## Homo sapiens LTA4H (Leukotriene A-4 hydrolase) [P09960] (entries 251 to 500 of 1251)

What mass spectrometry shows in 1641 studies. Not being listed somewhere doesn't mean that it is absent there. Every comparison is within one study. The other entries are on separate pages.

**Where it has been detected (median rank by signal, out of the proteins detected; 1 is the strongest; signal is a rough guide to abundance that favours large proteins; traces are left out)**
IMR-32 cells; rank 360 of 3200 (1 study)
U1 cells (Homo sapiens with Human immunodeficiency virus 1); rank 520 of 6400 (1 study)
KURAMOCHI cells; rank 460 of 5100 (1 study)
pelvis; rank 480 of 5400 (1 study)
Huh7 cells (Homo sapiens with SARS coronavirus); rank 520 of 6500 (1 study)
GAMG cells; rank 540 of 7000 (2 studies, 350 to 740)
CFPAC-1 cells; rank 300 of 2200 (2 studies, 250 to 360)
pancreatic islets; rank 450 of 4700 (3 studies, 410 to 950)
OVCAR-3 cells; rank 560 of 7300 (3 studies, 550 to 2600)
Ramos cells; rank 440 of 4500 (5 studies, 280 to 550)
thymus; rank 360 of 3100 (1 study)
skin tumor; rank 530 of 6500 (1 study)
MNT-1 cells; rank 500 of 5800 (2 studies, 460 to 540)
Calu-3 cells; rank 570 of 7400 (2 studies, 550 to 590)
epidermis of skin equivalent; rank 400 of 3700 (1 study)
air-liquid interface bronchial epithelial cultures (Homo sapiens with Rhinovirus C); rank 290 of 1900 (1 study)
OCI-AML3 cells; rank 470 of 5100 (2 studies, 280 to 660)
granulosa cells; rank 420 of 4000 (4 studies, 300 to 650)
pericytes (Homo sapiens with Severe acute respiratory syndrome coronavirus 2); rank 540 of 6500 (1 study)
lentoid bodies; rank 620 of 8700 (1 study)
kidney cortex; rank 370 of 3100 (3 studies, 320 to 580)
Ishikawa cells; rank 490 of 5400 (2 studies, 400 to 580)
AML cells; rank 520 of 6000 (3 studies, 260 to 880)
tear fluid and conjunctival cells; rank 220 of 1100 (1 study)
MM6 cells; rank 520 of 5900 (1 study)
colon mucosa; rank 410 of 3700 (4 studies, 380 to 440)
blood outgrowth endothelial cells; rank 620 of 8300 (1 study)
SW1990 cells; rank 570 of 7000 (1 study)
renal proximal tubular epithelial cells; rank 590 of 7500 (1 study)
renal proximal tubular epithelial cells (Homo sapiens with BK polyomavirus); rank 590 of 7500 (1 study)
cultured cancer cells; rank 620 of 8300 (1 study)
T47D cells; rank 450 of 4300 (8 studies, middle half 390 to 810)
GP2d cells; rank 540 of 6200 (1 study)
synovial fibroblasts; rank 530 of 6000 (1 study)
endothelial colony forming cells; rank 630 of 8300 (1 study)
HUVEC; rank 540 of 6000 (7 studies, 280 to 910)
tonsil; rank 420 of 3600 (2 studies, 330 to 500)
endothelial cells; rank 460 of 4300 (1 study)
dental pulp stem cells; rank 460 of 4400 (1 study)
CaOV3 cells; rank 490 of 5000 (1 study)
BEAS-2B cells; rank 350 of 2500 (3 studies, 340 to 880)
QBI-293 cells; rank 580 of 7000 (1 study)
mesangial cells; rank 580 of 6800 (1 study)
KBM-7 cells; rank 620 of 7500 (1 study)
IGROV1 cells; rank 510 of 5200 (1 study)
H4 neuroglioma cells; rank 420 of 3500 (1 study)
left atrial appendage; rank 330 of 2200 (1 study)
PL-21 cells; rank 540 of 5700 (1 study)
T2 cells; rank 490 of 4700 (1 study)
MDA-MB-231 cells; rank 460 of 4100 (40 studies, middle half 360 to 700)
RD cells; rank 630 of 7700 (2 studies, 540 to 720)
QH cells; rank 430 of 3500 (1 study)
HLE-B3 cells; rank 490 of 4600 (1 study)
liver endothelial cells; rank 660 of 8400 (1 study)
dorsolateral prefrontal cortex; rank 390 of 2800 (1 study)
Panc-1 cells; rank 540 of 5600 (8 studies, middle half 520 to 830)
surgical drain fluid; rank 300 of 1700 (1 study)
umbilical cord blood; rank 340 of 2200 (1 study)
lymphoma cell lines; rank 700 of 9100 (1 study)
SW1463 cells; rank 680 of 8600 (1 study)
intestinal organoid monolayers (Homo sapiens with microbial community); rank 580 of 6300 (1 study)
right atrium; rank 530 of 5200 (2 studies, 510 to 560)
U2OS cells; rank 520 of 5000 (19 studies, middle half 340 to 780)
infrarenal aorta; rank 360 of 2300 (1 study)
iPS cells; rank 430 of 3400 (5 studies, 390 to 720)
HCC827 cells; rank 490 of 4500 (2 studies, 200 to 780)
MCF10A cells; rank 430 of 3400 (11 studies, middle half 300 to 570)
paraganglioma; rank 430 of 3500 (1 study)
exocrine pancreas parenchyma; rank 370 of 2500 (1 study)
P12-ICHIKAWA cells; rank 430 of 3300 (1 study)
EBC-1 cells; rank 530 of 5000 (2 studies, 260 to 790)
colon submucosa/wall; rank 410 of 3000 (1 study)
cardiac endothelial cells; rank 680 of 8400 (1 study)
neural stem cells; rank 690 of 8400 (2 studies, 420 to 960)
SK-OV-3 cells; rank 470 of 3900 (5 studies, 290 to 810)
naive pluripotent stem cells; rank 490 of 4300 (1 study)
Kasumi-1 cells; rank 500 of 4500 (3 studies, 170 to 1700)
cancer-associated fibroblasts; rank 620 of 6700 (2 studies, 540 to 700)
MRC-5 cells; rank 520 of 4700 (2 studies, 390 to 650)
alveoli; rank 280 of 1400 (1 study)
telencephalic organoids; rank 580 of 5900 (1 study)
LOUCY cells; rank 460 of 3600 (1 study)
lymph node; rank 340 of 2000 (1 study)
meibomian gland carcinoma cells; rank 470 of 3800 (1 study)
dermal microvascular endothelial cells; rank 620 of 6700 (2 studies, 290 to 960)
HEL cells; rank 560 of 5500 (1 study)
low-grade serous ovarian carcinoma cell lines; rank 570 of 5500 (1 study)
Caco-2 cells (Homo sapiens with Severe acute respiratory syndrome coronavirus 2); rank 550 of 5100 (4 studies, 530 to 580)
NCI-H2030 cells; rank 580 of 5600 (2 studies, 450 to 700)
ES-2 cells; rank 540 of 4800 (1 study)
drain fluid; rank 300 of 1500 (1 study)
rectal cancer; rank 490 of 4000 (1 study)
left atrium; rank 560 of 5300 (1 study)
HepAD38 cells; rank 510 of 4400 (1 study)
LX-2 cells; rank 660 of 7300 (2 studies, 640 to 690)
Hep3B2.1-7 cells; rank 630 of 6600 (1 study)
LNCaP-abl cells; rank 340 of 1900 (1 study)
prefrontal cortex; rank 560 of 5100 (2 studies, 300 to 820)
Hs68 cells; rank 270 of 1200 (1 study)
A549-ACE2 cells (Homo sapiens with Severe acute respiratory syndrome-related coronavirus); rank 590 of 5700 (1 study)
SW48 cells; rank 460 of 3400 (1 study)
JSQ-3 cells; rank 450 of 3300 (1 study)
MIA PaCa-2 cells; rank 570 of 5100 (13 studies, middle half 380 to 640)
cultured adipocytes; rank 620 of 6000 (1 study)
SH-SY5Y cells; rank 670 of 7100 (16 studies, middle half 470 to 950)
mural thrombus; rank 330 of 1700 (1 study)
tear fluid; rank 390 of 2400 (7 studies, 150 to 850)
Expi293F cells; rank 470 of 3400 (1 study)
keratinocytes; rank 510 of 4100 (6 studies, 250 to 820)
RPE1 cells; rank 440 of 3000 (5 studies, 370 to 620)
C-28/I2 cells; rank 500 of 3800 (1 study)
retina; rank 520 of 4100 (2 studies, 280 to 760)
tumor interstitial fluid; rank 300 of 1400 (2 studies, 170 to 430)
skull bone marrow; rank 530 of 4300 (1 study)
NCM460 cells; rank 300 of 1300 (1 study)
ChiPS4 cells; rank 500 of 3900 (1 study)
aortic endothelial cells; rank 640 of 6100 (2 studies, 500 to 770)
thrombus; rank 340 of 1800 (2 studies, 140 to 540)
nasal mucosa; rank 400 of 2400 (2 studies, 340 to 460)
skin; rank 460 of 3200 (12 studies, middle half 410 to 580)
aortic valve; rank 500 of 3800 (1 study)
SD-1 cells; rank 620 of 5700 (1 study)
Hs 766T cells; rank 400 of 2400 (2 studies, 340 to 460)
Huh1 cells; rank 630 of 5900 (2 studies, 450 to 810)
pancreas; rank 420 of 2600 (7 studies, 110 to 1100)
iPSC-derived cortical neurons; rank 610 of 5500 (2 studies, 370 to 850)
HPDE cells; rank 420 of 2500 (1 study)
bladder cancer cell lines; rank 580 of 4900 (1 study)
Caco-2 cells; rank 560 of 4500 (7 studies, 370 to 800)
esophagus; rank 440 of 2800 (6 studies, 140 to 1100)
HCC1937 cells; rank 530 of 4100 (1 study)
92-1 cells; rank 450 of 2900 (1 study)
trophectoderm stem cells; rank 460 of 3000 (1 study)
lung endothelial cells; rank 770 of 8500 (1 study)
iPSC-derived neurons; rank 680 of 6800 (6 studies, 440 to 1500)
KYSE-270 cells; rank 760 of 8300 (1 study)
EOL-1 cells; rank 640 of 5900 (1 study)
KG-1a cells; rank 650 of 6000 (1 study)
activated CD4+ T cells; rank 490 of 3400 (1 study)
CCRF-CEM cells; rank 500 of 3600 (1 study)
intrahepatic cholangiocarcinoma cell lines; rank 430 of 2700 (1 study)
prostate; rank 420 of 2500 (4 studies, 250 to 700)
RC-K8 cells; rank 740 of 7800 (1 study)
2102Ep cells; rank 480 of 3200 (1 study)
jejunal enterocytes; rank 660 of 6200 (1 study)
DLD-1 cells; rank 550 of 4200 (8 studies, middle half 460 to 740)
red blood cells; rank 190 of 490 (7 studies, 85 to 230)
jejunal mucosa; rank 680 of 6400 (1 study)
LNCaP AI cells; rank 700 of 6700 (1 study)
kidney endothelial cells; rank 780 of 8500 (1 study)
RT-112 cells; rank 430 of 2600 (2 studies, 300 to 550)
BT-549 cells; rank 650 of 5900 (4 studies, 620 to 2200)
SU-DIPGXIII cells; rank 430 of 2600 (1 study)
NCI-H292 cells; rank 380 of 2000 (1 study)
pancreatic cancer cells; rank 670 of 6300 (3 studies, 560 to 1700)
colorectal tumor; rank 540 of 4000 (5 studies, 260 to 660)
B-ALL cells; rank 360 of 1800 (1 study)
HT-29 cells; rank 720 of 7100 (6 studies, 460 to 1400)
DKFZ-BT66 cells; rank 650 of 5700 (1 study)
jejunal enteroids; rank 700 of 6700 (1 study)
pelvis bone marrow; rank 630 of 5500 (1 study)
HaCaT cells; rank 430 of 2500 (9 studies, middle half 400 to 620)
HAP1 cells; rank 720 of 7000 (12 studies, middle half 610 to 820)
PNT1A cells; rank 620 of 5300 (1 study)
endometrium; rank 540 of 4000 (1 study)
breast; rank 440 of 2600 (5 studies, 280 to 650)
MDA-MB-468 cells; rank 640 of 5600 (5 studies, 610 to 720)
bronchial epithelial cells; rank 520 of 3700 (3 studies, 260 to 530)
D283 Med cells; rank 840 of 9600 (1 study)
type 2 skeletal muscle fibers; rank 380 of 1900 (1 study)
coronary artery endothelial cells; rank 540 of 3900 (4 studies, 320 to 1500)
OECM-1 cells; rank 710 of 6700 (1 study)
pancreatic tumor epithelium; rank 490 of 3200 (1 study)
pancreatic tumor stroma; rank 380 of 1900 (1 study)
tumor pericytes; rank 650 of 5600 (1 study)
DAOY cells; rank 670 of 5900 (2 studies, 610 to 730)
trophectoderm-like cells; rank 810 of 8600 (1 study)
left ventricle; rank 620 of 5000 (5 studies, 540 to 1200)
liver spheroids; rank 680 of 5900 (1 study)
HFFF-TERT fibroblasts; rank 730 of 6900 (2 studies, 640 to 820)
thoracic aorta; rank 720 of 6800 (1 study)
iPSC-derived macrophages; rank 590 of 4500 (4 studies, 260 to 750)
BLM cells; rank 770 of 7700 (1 study)
colon; rank 580 of 4300 (9 studies, middle half 480 to 840)
THP-1 cells (Homo sapiens with Semliki Forest virus); rank 620 of 4900 (1 study)
PC-3 cells; rank 670 of 5800 (10 studies, middle half 390 to 740)
pancreatic cancer cell lines; rank 520 of 3500 (1 study)
dermal interstitial fluid; rank 320 of 1300 (1 study)
H1299 cells; rank 760 of 7300 (3 studies, 670 to 1000)
visceral adipose tissue; rank 420 of 2300 (3 studies, 200 to 630)
cartilage; rank 220 of 620 (1 study)
BJ fibroblasts; rank 450 of 2500 (1 study)
OCI-AML5 cells; rank 690 of 5900 (1 study)
brain endothelial cells; rank 830 of 8500 (1 study)
alveolar type 2 epithelial cells; rank 460 of 2600 (1 study)
HFFF-TERT fibroblasts (Homo sapiens with Vaccinia virus); rank 750 of 6900 (2 studies, 670 to 840)
LP-1 cells; rank 810 of 8100 (1 study)
HEK293A cells; rank 600 of 4400 (1 study)
patient-derived tumoroids; rank 740 of 6600 (1 study)
iPSC-derived myoblasts; rank 680 of 5700 (1 study)
LN-229 cells; rank 400 of 2000 (2 studies, 290 to 520)
U937 cells; rank 690 of 5800 (5 studies, 420 to 810)
epidermis; rank 410 of 2100 (4 studies, 270 to 530)
SCC61 cells; rank 520 of 3300 (1 study)
pluripotent stem cell-derived neurons; rank 580 of 4100 (1 study)
2-cell embryo; rank 710 of 6100 (1 study)
right ventricle myocardium; rank 470 of 2600 (1 study)
NCI-H1975 cells; rank 670 of 5500 (2 studies, 340 to 1000)
limbal epithelial stem cells; rank 580 of 4100 (1 study)
Jurkat cells; rank 680 of 5600 (19 studies, middle half 440 to 830)
A375 cells; rank 680 of 5500 (15 studies, middle half 620 to 760)
MCF-7 cells; rank 590 of 4200 (36 studies, middle half 450 to 820)
SK-MEL-28 cells; rank 760 of 7000 (2 studies, 360 to 1200)
EA.hy926 cells; rank 810 of 7900 (2 studies, 640 to 980)
MDA-MB-415 cells; rank 580 of 4000 (1 study)
cerebral organoids; rank 680 of 5400 (9 studies, middle half 620 to 790)
mesenchymal stem cells; rank 730 of 6300 (3 studies, 510 to 850)
pluripotent stem cells; rank 700 of 5600 (1 study)
testis; rank 580 of 3900 (2 studies, 300 to 870)
HCA2 fibroblasts; rank 420 of 2000 (1 study)
brain microvascular endothelial cells; rank 650 of 4900 (5 studies, 470 to 1300)
MO3.13 cells; rank 420 of 2000 (3 studies, 350 to 490)
cervix; rank 200 of 460 (1 study)
brainstem; rank 600 of 4000 (1 study)
PC-3 and PC-3M cells; rank 480 of 2600 (1 study)
OVCAR-8 cells; rank 740 of 6000 (3 studies, 560 to 790)
type 1 skeletal muscle fibers; rank 410 of 1900 (1 study)
differentiated neurons; rank 540 of 3200 (1 study)
iPSC-derived cardiomyocyte differentiation culture; rank 630 of 4400 (1 study)
gingival fibroblasts (Homo sapiens with Human alphaherpesvirus 1); rank 690 of 5200 (1 study)
cholangiocytes; rank 830 of 7500 (1 study)
fibroblasts (Homo sapiens with Murine respirovirus); rank 830 of 7300 (1 study)
gastric cancer cell lines; rank 840 of 7500 (1 study)
PEER cells; rank 570 of 3400 (1 study)
CD8+ CAR-T cells; rank 780 of 6400 (1 study)
ascending colon; rank 470 of 2300 (1 study)
spleen; rank 560 of 3200 (1 study)
22Rv1 cells; rank 700 of 5100 (9 studies, middle half 520 to 1400)
Huh7 cells (Homo sapiens with Severe acute respiratory syndrome coronavirus 2); rank 760 of 5900 (2 studies, 720 to 800)
dermis; rank 490 of 2500 (2 studies, 420 to 560)
RS4;11 cells; rank 750 of 5800 (1 study)
lung alveoli; rank 410 of 1700 (1 study)
pancreatic β-like cell spheroids; rank 480 of 2400 (1 study)
head and neck squamous cell carcinoma tumor; rank 950 of 9200 (1 study)
neuroblastoma cells; rank 520 of 2700 (2 studies, 400 to 640)
iPSC-derived midbrain progenitor cells; rank 810 of 6700 (1 study)
liver; rank 680 of 4700 (20 studies, middle half 460 to 820)
kidney; rank 540 of 3000 (9 studies, middle half 470 to 600)
SU.86.86 cells; rank 890 of 7900 (1 study)
breast tumor; rank 610 of 3700 (8 studies, middle half 530 to 900)